**LPC 0:0_18:0**

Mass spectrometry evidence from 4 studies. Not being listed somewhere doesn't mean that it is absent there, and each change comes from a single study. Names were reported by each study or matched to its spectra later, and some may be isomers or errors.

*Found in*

• blood plasma (Homo sapiens): 2 studies
• U2OS cells (Homo sapiens): 1 study
• blood plasma (Mus musculus): 1 study

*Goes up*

• high-fat diet for 10 weeks vs chow diet, both in adult mice — blood plasma of male C57BL/6 mice — 2.6× (n=10)